Escherichia coli dnaT – Replication restart protein DnaT

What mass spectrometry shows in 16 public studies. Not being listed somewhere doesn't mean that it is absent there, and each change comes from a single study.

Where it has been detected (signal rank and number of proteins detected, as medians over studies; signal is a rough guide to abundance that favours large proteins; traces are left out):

cultured cells (Escherichia coli with Escherichia virus T7); no. 1300 of 2700 (1 study)
cultured cells; no. 1300 of 2200 (14 studies, middle half 1100 to 1600)
cultured cells (Escherichia coli with Escherichia phage hildybeyeler); no. 1500 of 2400 (1 study)

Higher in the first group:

Escherichia coli MG1655 cultures grown to mid-log phase; rpoB H526Y mutant vs wild type: 1.9x (n=3)
Escherichia coli ATCC 25922 grown to early stationary phase in Mueller-Hinton broth; nitroxoline-resistant mutant M7 vs wild type: 2.2x (n=4)